Caenorhabditis elegans C05D9.3 (Uncharacterized integrin beta-like protein C05D9.3) [Q9GYK2]

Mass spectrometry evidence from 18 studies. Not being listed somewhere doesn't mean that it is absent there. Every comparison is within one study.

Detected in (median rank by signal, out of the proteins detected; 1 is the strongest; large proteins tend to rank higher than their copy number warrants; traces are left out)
whole body  #1900 of 5100 (5 studies, 1500 to 2900)
whole animal  #2100 of 5000 (3 studies, 1800 to 2400)
young adult  #2200 of 4900 (3 studies, 660 to 2300)
whole organism  #2200 of 4100 (4 studies, 2000 to 2700)
L4 larva  #2700 of 6000 (1 study)

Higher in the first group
200 µg/mL silica nanoparticles vs water mock control [whole 4-day-old adult Caenorhabditis elegans EG1285 unc-47p::GFP GABAergic reporter worms]: 1.6x (n=6)

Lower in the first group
day 6 vs day 0, wild type [insoluble protein aggregates from Caenorhabditis elegans]: 1.5x (n=3)
added Sip1 vs no added chaperone [insoluble fraction of lysate from non-synchronized hsp-17 deletion Caenorhabditis elegans heated at 37 °C]: 1.9x (n=4)